**Arabidopsis thaliana DPP6 N-terminal domain-like protein (At1g21680)**

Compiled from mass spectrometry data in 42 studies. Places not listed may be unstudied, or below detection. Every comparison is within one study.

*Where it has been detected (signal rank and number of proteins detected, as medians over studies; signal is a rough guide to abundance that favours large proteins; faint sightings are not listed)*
- leaf epidermis  rank 560 of 3700 (1 study)
- leaf epidermis (Arabidopsis thaliana with Fusarium graminearum)  rank 850 of 3600 (1 study)
- seed  rank 1100 of 4400 (2 studies, 680 to 1400)
- rosette  rank 1200 of 3800 (3 studies, 680 to 1800)
- leaf  rank 960 of 2600 (12 studies, middle half 730 to 1100)
- shoot  rank 1400 of 4800 (4 studies, 690 to 4200)
- root  rank 2000 of 6200 (4 studies, 1200 to 2700)
- whole plant  rank 2000 of 4600 (5 studies, 1300 to 4100)
- seedling  rank 2100 of 5000 (11 studies, middle half 1500 to 2500)
- seedling (Arabidopsis thaliana with Actinacidiphila cocklensis)  rank 1600 of 2400 (1 study)
- seedling (Arabidopsis thaliana with Actinacidiphila bryophytorum)  rank 1600 of 2400 (1 study)
- dry seed  rank 1800 of 2800 (1 study)

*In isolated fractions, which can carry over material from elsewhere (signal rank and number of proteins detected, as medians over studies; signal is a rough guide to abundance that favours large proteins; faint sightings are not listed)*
- leaf, apoplastic fluid  rank 280 of 1300 (1 study)

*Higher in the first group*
- cold (5 °C, 7 days) in the dark vs 20 °C at standard light, both with dexamethasone [leaves of hydroponically grown Arabidopsis thaliana Col-0 wild-type plants]: 3.2-fold
- imbibed (48 h) vs after-ripened seeds, monosomal fraction [seeds of Arabidopsis thaliana accession Cvi-0]: 2.4-fold (n=3)
- Cvi-0 vs Col-0, imbibed seeds, monosomal fraction [seeds of Arabidopsis thaliana accession Cvi-0 vs seeds of Arabidopsis thaliana accession Col-0]: 10-fold (n=3)
- Cvi-0 vs Col-0, imbibed seeds, polysomal fraction [seeds of Arabidopsis thaliana accession Cvi-0 vs seeds of Arabidopsis thaliana accession Col-0]: 2.8-fold (n=3)
- 72 h white light vs 0 h (etiolated) [whole seedlings of Arabidopsis thaliana Col-0 grown 3 days in the dark]: 1.7-fold (n=3)
- 96 h white light vs 0 h (etiolated) [whole seedlings of Arabidopsis thaliana Col-0 grown 3 days in the dark]: 1.8-fold (n=3)
- carbon starvation vs control with carbon [Arabidopsis thaliana Col-0 plants]: 3.6-fold (n=4)
- carbon starvation vs control with carbon, in atg5 knockout [Arabidopsis thaliana plants]: 3.9-fold (n=4)
- carbon starvation vs control with carbon, in atg7 knockout [Arabidopsis thaliana plants]: 3.1-fold (n=4)
- carbon starvation vs control with carbon, in atg8 nine-gene mutant [Arabidopsis thaliana plants]: 3.1-fold (n=4)

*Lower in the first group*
- imbibed (48 h) vs after-ripened seeds, monosomal fraction [seeds of Arabidopsis thaliana accession Col-0]: 4.8-fold (n=3)
- imbibed (48 h) vs freshly harvested seeds, polysomal fraction [seeds of Arabidopsis thaliana accession Col-0]: 4.7-fold (n=3)
- cycloheximide (24 h) vs no cycloheximide (24 h), wild type [15-day-old Arabidopsis thaliana Col-0 seedlings grown on MS agar with 1% sucrose]: 1.9-fold (n=5)
- nitrogen starvation vs control with nitrogen [Arabidopsis thaliana Col-0 plants]: 2.4-fold (n=4)
- nitrogen starvation vs control with nitrogen, in atg5 knockout [Arabidopsis thaliana plants]: 4.6-fold (n=4)